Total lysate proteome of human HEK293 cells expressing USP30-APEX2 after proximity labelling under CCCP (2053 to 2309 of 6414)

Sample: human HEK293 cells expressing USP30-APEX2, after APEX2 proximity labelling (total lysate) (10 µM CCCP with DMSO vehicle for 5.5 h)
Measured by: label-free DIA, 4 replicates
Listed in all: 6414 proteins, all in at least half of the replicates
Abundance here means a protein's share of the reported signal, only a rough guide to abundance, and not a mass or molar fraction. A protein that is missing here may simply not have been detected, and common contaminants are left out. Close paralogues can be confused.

ESF1 homolog (ESF1) [Q9H501]; 62 ppm
U6 snRNA-associated Sm-like protein LSm4 (LSM4) [Q9Y4Z0]; 62 ppm
NADH dehydrogenase [ubiquinone] iron-sulfur protein 4, mitochondrial (NDUFS4) [O43181]; 62 ppm
cAMP-dependent protein kinase type II-beta regulatory subunit (PRKAR2B) [P31323]; 62 ppm
Membrane-associated progesterone receptor component 2 (PGRMC2) [O15173]; 62 ppm
ER membrane protein complex subunit 2 (EMC2) [Q15006]; 62 ppm
RCC1-like G exchanging factor-like protein (RCC1L) [Q96I51]; 62 ppm
AP-3 complex subunit delta-1 (AP3D1) [O14617]; 62 ppm
Dehydrogenase/reductase SDR family member 7 (DHRS7) [Q9Y394]; 62 ppm
Exosome complex component RRP4 (EXOSC2) [Q13868]; 62 ppm
pre-rRNA 2'-O-ribose RNA methyltransferase FTSJ3 (FTSJ3) [Q8IY81]; 62 ppm
Small ribosomal subunit protein mS29 (DAP3) [P51398]; 62 ppm
Calcium/calmodulin-dependent protein kinase type 1 (CAMK1) [Q14012]; 62 ppm
Mitogen-activated protein kinase kinase kinase kinase 4 (MAP4K4) [O95819]; 62 ppm
Large ribosomal subunit protein mL41 (MRPL41) [Q8IXM3]; 61 ppm
UDP-glucose 4-epimerase (GALE) [Q14376]; 61 ppm
Endoribonuclease LACTB2 (LACTB2) [Q53H82]; 61 ppm
Protein phosphatase 1F (PPM1F) [P49593]; 61 ppm
Aladin (AAAS) [Q9NRG9]; 61 ppm
Nucleolar complex protein 4 homolog (NOC4L) [Q9BVI4]; 61 ppm
E3 ubiquitin-protein ligase RNF114 (RNF114) [Q9Y508]; 61 ppm
Exosome complex component RRP42 (EXOSC7) [Q15024]; 61 ppm
Methylmalonyl-CoA mutase, mitochondrial (MMUT) [P22033]; 61 ppm
Exosome complex component RRP45 (EXOSC9) [Q06265]; 61 ppm
Active regulator of SIRT1 (RPS19BP1) [Q86WX3]; 61 ppm
E3 ubiquitin-protein ligase RING2 (RNF2) [Q99496]; 61 ppm
Peptidyl-prolyl cis-trans isomerase D (PPID) [Q08752]; 61 ppm
Nucleolar protein 16 (NOP16) [Q9Y3C1]; 61 ppm
Nucleobindin-2 (NUCB2) [P80303]; 61 ppm
Ras-related protein Rab-4A (RAB4A) [P20338]; 61 ppm
Prenylcysteine oxidase 1 (PCYOX1) [Q9UHG3]; 61 ppm
Abl interactor 1 (ABI1) [Q8IZP0]; 61 ppm
Cyclic AMP-responsive element-binding protein 1 (CREB1) [P16220]; 61 ppm
Complex I assembly factor ACAD9, mitochondrial (ACAD9) [Q9H845]; 61 ppm
Glutathione S-transferase kappa 1 (GSTK1) [Q9Y2Q3]; 61 ppm
Ubiquitin-protein ligase E3C (UBE3C) [Q15386]; 61 ppm
Dihydropteridine reductase (QDPR) [P09417]; 61 ppm
Chitobiosyldiphosphodolichol beta-mannosyltransferase (ALG1) [Q9BT22]; 61 ppm
Transcription initiation factor IIA subunit 1 (GTF2A1) [P52655]; 61 ppm
Zinc finger RNA-binding protein (ZFR) [Q96KR1]; 61 ppm
RNA-binding protein 15 (RBM15) [Q96T37]; 61 ppm
Succinate-semialdehyde dehydrogenase, mitochondrial (ALDH5A1) [P51649]; 61 ppm
Endophilin-B2 (SH3GLB2) [Q9NR46]; 61 ppm
RNA-binding protein 26 (RBM26) [Q5T8P6]; 60 ppm
Trafficking protein particle complex subunit 5 (TRAPPC5) [Q8IUR0]; 60 ppm
Large ribosomal subunit protein mL46 (MRPL46) [Q9H2W6]; 60 ppm
Dual specificity mitogen-activated protein kinase kinase 6 (MAP2K6) [P52564]; 60 ppm
GRB10-interacting GYF protein 2 (GIGYF2) [Q6Y7W6]; 60 ppm
Drebrin-like protein (DBNL) [Q9UJU6]; 60 ppm
5'-nucleotidase domain-containing protein 1 (NT5DC1) [Q5TFE4]; 60 ppm
Prolow-density lipoprotein receptor-related protein 1 (LRP1) [Q07954]; 60 ppm
DNA polymerase alpha catalytic subunit (POLA1) [P09884]; 60 ppm
TRPM8 channel-associated factor 1 (TCAF1) [Q9Y4C2]; 60 ppm
Enhancer of mRNA-decapping protein 3 (EDC3) [Q96F86]; 60 ppm
Aldehyde dehydrogenase family 3 member A2 (ALDH3A2) [P51648]; 60 ppm
V-type proton ATPase subunit S1 (ATP6AP1) [Q15904]; 60 ppm
1-phosphatidylinositol 4,5-bisphosphate phosphodiesterase gamma-1 (PLCG1) [P19174]; 60 ppm
FMR1-interacting protein NUFIP2 (NUFIP2) [Q7Z417]; 60 ppm
Replication factor C subunit 3 (RFC3) [P40938]; 60 ppm
MOB kinase activator 1B (MOB1B/MOB1A) [Q7L9L4]; 60 ppm
CWF19-like protein 1 (CWF19L1) [Q69YN2]; 60 ppm
Bifunctional coenzyme A synthase (COASY) [Q13057]; 60 ppm
Ankyrin repeat and KH domain-containing protein 1 (ANKHD1) [Q8IWZ3]; 60 ppm
Pre-rRNA-processing protein TSR2 homolog (TSR2) [Q969E8]; 59 ppm
Alpha-2-macroglobulin receptor-associated protein (LRPAP1) [P30533]; 59 ppm
Elongator complex protein 3 (ELP3) [Q9H9T3]; 59 ppm
Ubiquitin-conjugating enzyme E2 Z (UBE2Z) [Q9H832]; 59 ppm
Unconventional myosin-Id (MYO1D) [O94832]; 59 ppm
Migration and invasion enhancer 1 (MIEN1) [Q9BRT3]; 59 ppm
Carboxypeptidase D (CPD) [O75976]; 59 ppm
Serine/threonine-protein phosphatase 1 regulatory subunit 10 (PPP1R10) [Q96QC0]; 59 ppm
Kinesin-like protein KIF11 (KIF11) [P52732]; 59 ppm
E3 ubiquitin-protein ligase BRE1B (RNF40) [O75150]; 59 ppm
Telomeric repeat-binding factor 2-interacting protein 1 (TERF2IP) [Q9NYB0]; 59 ppm
Serine protease HTRA2, mitochondrial (HTRA2) [O43464]; 59 ppm
Translin-associated protein X (TSNAX) [Q99598]; 59 ppm
Protein O-mannosyl-transferase TMTC3 (TMTC3) [Q6ZXV5]; 59 ppm
Cathepsin Z (CTSZ) [Q9UBR2]; 59 ppm
Leucine--tRNA ligase, mitochondrial (LARS2) [Q15031]; 59 ppm
Protein SAAL1 (SAAL1) [Q96ER3]; 59 ppm
Mitochondrial disaggregase (CLPB) [Q9H078]; 59 ppm
Dolichyl-diphosphooligosaccharide--protein glycosyltransferase subunit MAGT1 (MAGT1) [Q9H0U3]; 59 ppm
Mth938 domain-containing protein (AAMDC) [Q9H7C9]; 59 ppm
Deubiquitinating protein VCPIP1 (VCPIP1) [Q96JH7]; 59 ppm
ATPase WRNIP1 (WRNIP1) [Q96S55]; 59 ppm
Polynucleotide 5'-hydroxyl-kinase NOL9 (NOL9) [Q5SY16]; 59 ppm
Catalase (CAT) [P04040]; 59 ppm
Mannose-1-phosphate guanylyltransferase regulatory subunit alpha (GMPPA) [Q96IJ6]; 59 ppm
Mitochondrial fission process protein 1 (MTFP1) [Q9UDX5]; 59 ppm
Cytochrome c oxidase assembly factor 7 (COA7) [Q96BR5]; 59 ppm
ARF GTPase-activating protein GIT1 (GIT1) [Q9Y2X7]; 59 ppm
Galactosylgalactosylxylosylprotein 3-beta-glucuronosyltransferase 3 (B3GAT3) [O94766]; 59 ppm
SWI/SNF complex subunit SMARCC1 (SMARCC1) [Q92922]; 59 ppm
Profilin-2 (PFN2) [P35080]; 59 ppm
RNA 3'-terminal phosphate cyclase-like protein (RCL1) [Q9Y2P8]; 59 ppm
Testis-expressed protein 30 (TEX30) [Q5JUR7]; 59 ppm
DCC-interacting protein 13-alpha (APPL1) [Q9UKG1]; 59 ppm
Intraflagellar transport protein 27 homolog (IFT27) [Q9BW83]; 59 ppm
Valine--tRNA ligase, mitochondrial (VARS2) [Q5ST30]; 59 ppm
PDZ domain-containing protein 11 (PDZD11) [Q5EBL8]; 58 ppm
Transmembrane 9 superfamily member 2 (TM9SF2) [Q99805]; 58 ppm
MYND-type zinc finger-containing chromatin reader ZMYND8 (ZMYND8) [Q9ULU4]; 58 ppm
Aspartate--tRNA ligase, mitochondrial (DARS2) [Q6PI48]; 58 ppm
Nuclear pore complex protein Nup160 (NUP160) [Q12769]; 58 ppm
Zinc finger CCCH domain-containing protein 14 (ZC3H14) [Q6PJT7]; 58 ppm
Glycogen [starch] synthase, muscle (GYS1) [P13807]; 58 ppm
Kanadaptin (SLC4A1AP) [Q9BWU0]; 58 ppm
tRNA (uracil-5-)-methyltransferase homolog A (TRMT2A) [Q8IZ69]; 58 ppm
Pseudouridylate synthase 1 homolog (PUS1) [Q9Y606]; 58 ppm
RNA-binding protein Musashi homolog 2 (MSI2) [Q96DH6]; 58 ppm
Protein PALS2 (PALS2) [Q9NZW5]; 58 ppm
Ribosome biogenesis protein BMS1 homolog (BMS1) [Q14692]; 58 ppm
Probable ATP-dependent RNA helicase DDX49 (DDX49) [Q9Y6V7]; 58 ppm
Guanine nucleotide-binding protein G(I)/G(S)/G(T) subunit beta-1 (GNB1) [P62873]; 58 ppm
Little elongation complex subunit 1 (ICE1) [Q9Y2F5]; 58 ppm
Prostaglandin reductase 3 (PTGR3) [Q8N4Q0]; 58 ppm
Ral GTPase-activating protein subunit alpha-2 (RALGAPA2) [Q2PPJ7]; 58 ppm
Calcium-binding protein 39 (CAB39) [Q9Y376]; 58 ppm
Hexokinase-2 (HK2) [P52789]; 58 ppm
Nucleoporin p58/p45 (NUP58) [Q9BVL2]; 58 ppm
HIRA-interacting protein 3 (HIRIP3) [Q9BW71]; 58 ppm
Histone chaperone ASF1A (ASF1A) [Q9Y294]; 58 ppm
Pre-B-cell leukemia transcription factor 1 (PBX1) [P40424]; 58 ppm
2-methoxy-6-polyprenyl-1,4-benzoquinol methylase, mitochondrial (COQ5) [Q5HYK3]; 58 ppm
NF-kappa-B-repressing factor (NKRF) [O15226]; 58 ppm
Ribosome biogenesis protein WDR12 (WDR12) [Q9GZL7]; 58 ppm
Tyrosine-protein phosphatase non-receptor type 1 (PTPN1) [P18031]; 58 ppm
Cyclin-dependent kinase 12 (CDK12) [Q9NYV4]; 58 ppm
Gamma-aminobutyric acid receptor-associated protein-like 2 (GABARAPL2) [P60520]; 58 ppm
Ubiquitin-like modifier-activating enzyme 6 (UBA6) [A0AVT1]; 58 ppm
3-hydroxyisobutyryl-CoA hydrolase, mitochondrial (HIBCH) [Q6NVY1]; 58 ppm
Phosphatidylinositide phosphatase SAC2 (INPP5F) [Q9Y2H2]; 58 ppm
Adapter molecule crk (CRK) [P46108]; 58 ppm
Midasin (MDN1) [Q9NU22]; 58 ppm
Signal transducer and activator of transcription 3 (STAT3) [P40763]; 58 ppm
Nck-associated protein 1 (NCKAP1) [Q9Y2A7]; 58 ppm
WD repeat-containing protein 36 (WDR36) [Q8NI36]; 58 ppm
Pre-mRNA-splicing factor ATP-dependent RNA helicase PRP16 (DHX38) [Q92620]; 58 ppm
Protein AAR2 homolog (AAR2) [Q9Y312]; 58 ppm
NADP-dependent malic enzyme (ME1) [P48163]; 57 ppm
RalBP1-associated Eps domain-containing protein 1 (REPS1) [Q96D71]; 57 ppm
NADH dehydrogenase [ubiquinone] 1 beta subcomplex subunit 5, mitochondrial (NDUFB5) [O43674]; 57 ppm
Cytoplasmic aconitate hydratase (ACO1) [P21399]; 57 ppm
RNA polymerase-associated protein RTF1 homolog (RTF1) [Q92541]; 57 ppm
Inositol polyphosphate 5-phosphatase OCRL (OCRL) [Q01968]; 57 ppm
Transmembrane emp24 domain-containing protein 7 (TMED7) [Q9Y3B3]; 57 ppm
Proteasome assembly chaperone 3 (PSMG3) [Q9BT73]; 57 ppm
N-acylneuraminate cytidylyltransferase (CMAS) [Q8NFW8]; 57 ppm
Large ribosomal subunit protein uL18m (MRPL18) [Q9H0U6]; 57 ppm
Dipeptidyl peptidase 9 (DPP9) [Q86TI2]; 57 ppm
Cyclin-dependent kinase 9 (CDK9) [P50750]; 57 ppm
Pyridoxal-dependent decarboxylase domain-containing protein 1 (PDXDC1) [Q6P996]; 57 ppm
THO complex subunit 1 (THOC1) [Q96FV9]; 57 ppm
Stromal membrane-associated protein 1 (SMAP1) [Q8IYB5]; 57 ppm
General transcription factor IIF subunit 2 (GTF2F2) [P13984]; 57 ppm
Probable ATP-dependent RNA helicase DDX41 (DDX41) [Q9UJV9]; 57 ppm
Schlafen family member 11 (SLFN11) [Q7Z7L1]; 57 ppm
Nuclear protein localization protein 4 homolog (NPLOC4) [Q8TAT6]; 57 ppm
Kin of IRRE-like protein 1 (KIRREL1) [Q96J84]; 57 ppm
Outer mitochondrial transmembrane helix translocase (ATAD1) [Q8NBU5]; 57 ppm
Dynactin subunit 4 (DCTN4) [Q9UJW0]; 57 ppm
Rho guanine nucleotide exchange factor 7 (ARHGEF7) [Q14155]; 57 ppm
Pyridoxal phosphate homeostasis protein (PLPBP) [O94903]; 57 ppm
COMM domain-containing protein 3 (COMMD3) [Q9UBI1]; 57 ppm
Pyridoxal kinase (PDXK) [O00764]; 57 ppm
Inner nuclear membrane protein Man1 (LEMD3) [Q9Y2U8]; 57 ppm
Nuclear pore complex protein Nup107 (NUP107) [P57740]; 57 ppm
Nucleoredoxin (NXN) [Q6DKJ4]; 57 ppm
Large ribosomal subunit protein bL19m (MRPL19) [P49406]; 57 ppm
Rho GTPase-activating protein 1 (ARHGAP1) [Q07960]; 56 ppm
Acetyl-CoA carboxylase 1 (ACACA) [Q13085]; 56 ppm
DNA-directed RNA polymerase II subunit RPB1 (POLR2A) [P24928]; 56 ppm
Ubiquitin-conjugating enzyme E2 T (UBE2T) [Q9NPD8]; 56 ppm
Pre-mRNA 3'-end-processing factor FIP1 (FIP1L1) [Q6UN15]; 56 ppm
Mapk-regulated corepressor-interacting protein 1 (MCRIP1) [C9JLW8]; 56 ppm
Large ribosomal subunit protein mL49 (MRPL49) [Q13405]; 56 ppm
tRNA (guanine(26)-N(2))-dimethyltransferase (TRMT1) [Q9NXH9]; 56 ppm
B-cell CLL/lymphoma 7 protein family member A (BCL7A) [Q4VC05]; 56 ppm
Small glutamine-rich tetratricopeptide repeat-containing protein beta (SGTB) [Q96EQ0]; 56 ppm
Mitochondrial fission 1 protein (FIS1) [Q9Y3D6]; 56 ppm
Vacuolar protein-sorting-associated protein 25 (VPS25) [Q9BRG1]; 56 ppm
Large ribosomal subunit protein uL15m (MRPL15) [Q9P015]; 56 ppm
Probable ATP-dependent RNA helicase DDX56 (DDX56) [Q9NY93]; 56 ppm
Cap-specific mRNA (nucleoside-2'-O-)-methyltransferase 1 (CMTR1) [Q8N1G2]; 56 ppm
Pyruvate dehydrogenase protein X component, mitochondrial (PDHX) [O00330]; 56 ppm
Protein FAM114A2 (FAM114A2) [Q9NRY5]; 56 ppm
Glycerol-3-phosphate dehydrogenase, mitochondrial (GPD2) [P43304]; 56 ppm
ER membrane protein complex subunit 6 (EMC6) [Q9BV81]; 56 ppm
Ribosomal protein uL30-like (RPL7L1) [Q6DKI1]; 56 ppm
Torsin-1A-interacting protein 1 (TOR1AIP1) [Q5JTV8]; 56 ppm
Tuftelin-interacting protein 11 (TFIP11) [Q9UBB9]; 56 ppm
Coxsackievirus and adenovirus receptor (CXADR) [P78310]; 56 ppm
Large ribosomal subunit protein mL38 (MRPL38) [Q96DV4]; 56 ppm
Pre-mRNA-splicing factor 38B (PRPF38B) [Q5VTL8]; 56 ppm
Syntaxin-binding protein 1 (STXBP1) [P61764]; 56 ppm
Mitochondrial glutamate carrier 1 (SLC25A22) [Q9H936]; 56 ppm
Chromatin assembly factor 1 subunit B (CHAF1B) [Q13112]; 56 ppm
Probable cytosolic iron-sulfur protein assembly protein CIAO1 (CIAO1) [O76071]; 56 ppm
Ubiquitin-conjugating enzyme E2 Q1 (UBE2Q1) [Q7Z7E8]; 56 ppm
Corrinoid adenosyltransferase MMAB (MMAB) [Q96EY8]; 56 ppm
IST1 homolog (IST1) [P53990]; 56 ppm
EKC/KEOPS complex subunit TP53RK (TP53RK) [Q96S44]; 56 ppm
Multifunctional procollagen lysine hydroxylase and glycosyltransferase LH3 (PLOD3) [O60568]; 56 ppm
Zinc finger protein ZPR1 (ZPR1) [O75312]; 56 ppm
Ceramide synthase 2 (CERS2) [Q96G23]; 56 ppm
U6 snRNA-associated Sm-like protein LSm1 (LSM1) [O15116]; 56 ppm
Oxysterol-binding protein-related protein 8 (OSBPL8) [Q9BZF1]; 56 ppm
Mitochondrial carrier homolog 1 (MTCH1) [Q9NZJ7]; 56 ppm
Protein HEXIM1 (HEXIM1) [O94992]; 56 ppm
ADP-ribosylation factor GTPase-activating protein 1 (ARFGAP1) [Q8N6T3]; 55 ppm
Ras-related protein Rap-2b (RAP2B) [P61225]; 55 ppm
SWI/SNF-related matrix-associated actin-dependent regulator of chromatin subfamily E member 1 (SMARCE1) [Q969G3]; 55 ppm
ATP-dependent DNA/RNA helicase DHX36 (DHX36) [Q9H2U1]; 55 ppm
General transcription factor IIF subunit 1 (GTF2F1) [P35269]; 55 ppm
Cytochrome b-245 light chain (CYBA) [P13498]; 55 ppm
Small ribosomal subunit protein mS39 (PTCD3) [Q96EY7]; 55 ppm
Anaphase-promoting complex subunit 1 (ANAPC1) [Q9H1A4]; 55 ppm
Oxaloacetate tautomerase FAHD2A, mitochondrial (FAHD2A) [Q96GK7]; 55 ppm
Cleavage and polyadenylation specificity factor subunit 3 (CPSF3) [Q9UKF6]; 55 ppm
Protein kish-A (TMEM167A) [Q8TBQ9]; 55 ppm
E3 ubiquitin-protein ligase RNF126 (RNF126) [Q9BV68]; 55 ppm
Synaptosomal-associated protein 23 (SNAP23) [O00161]; 55 ppm
Type-1 angiotensin II receptor-associated protein (AGTRAP) [Q6RW13]; 55 ppm
Protein transport protein Sec23B (SEC23B) [Q15437]; 55 ppm
Alkyldihydroxyacetonephosphate synthase, peroxisomal (AGPS) [O00116]; 55 ppm
Serine/threonine-protein kinase WNK1 (WNK1) [Q9H4A3]; 55 ppm
Notchless protein homolog 1 (NLE1) [Q9NVX2]; 55 ppm
Periphilin-1 (PPHLN1) [Q8NEY8]; 55 ppm
Phosphomannomutase 2 (PMM2) [O15305]; 55 ppm
Large ribosomal subunit protein uL4m (MRPL4) [Q9BYD3]; 55 ppm
Diphosphoinositol polyphosphate phosphohydrolase 1 (NUDT3) [O95989]; 55 ppm
Etoposide-induced protein 2.4 homolog (EI24) [O14681]; 55 ppm
Ubiquinol-cytochrome c reductase complex assembly factor 2 (UQCC2) [Q9BRT2]; 55 ppm
UBX domain-containing protein 7 (UBXN7) [O94888]; 55 ppm
Gamma-soluble NSF attachment protein (NAPG) [Q99747]; 55 ppm
Vesicle-associated membrane protein 7 (VAMP7) [P51809]; 55 ppm
Mitochondrial import inner membrane translocase subunit Tim23 (TIMM23) [O14925]; 55 ppm
Protein 4.1 (EPB41) [P11171]; 55 ppm
Zinc finger CCCH-type antiviral protein 1 (ZC3HAV1) [Q7Z2W4]; 55 ppm
Zinc finger protein 277 (ZNF277) [Q9NRM2]; 55 ppm
Neuroplastin (NPTN) [Q9Y639]; 54 ppm
Thioredoxin-related transmembrane protein 4 (TMX4) [Q9H1E5]; 54 ppm
Peptidyl-prolyl cis-trans isomerase G (PPIG) [Q13427]; 54 ppm
FUN14 domain-containing protein 2 (FUNDC2) [Q9BWH2]; 54 ppm
MICOS complex subunit MIC26 (APOO) [Q9BUR5]; 54 ppm
Protein transport protein Sec16A (SEC16A) [O15027]; 54 ppm
Gamma-tubulin complex component 2 (TUBGCP2) [Q9BSJ2]; 54 ppm
PDZ domain-containing protein GIPC1 (GIPC1) [O14908]; 54 ppm
Pyridoxine-5'-phosphate oxidase (PNPO) [Q9NVS9]; 54 ppm
Cancer-related nucleoside-triphosphatase (NTPCR) [Q9BSD7]; 54 ppm
Man(5)GlcNAc(2)-PP-dolichol translocation protein RFT1 (RFT1) [Q96AA3]; 54 ppm
A-kinase anchor protein 1, mitochondrial (AKAP1) [Q92667]; 54 ppm
WD repeat-containing protein 44 (WDR44) [Q5JSH3]; 54 ppm
Stearoyl-CoA desaturase (SCD) [O00767]; 54 ppm
Dual specificity protein phosphatase 3 (DUSP3) [P51452]; 54 ppm
Interleukin-1 receptor-associated kinase 1 (IRAK1) [P51617]; 54 ppm
Aspartyl/asparaginyl beta-hydroxylase (ASPH) [Q12797]; 54 ppm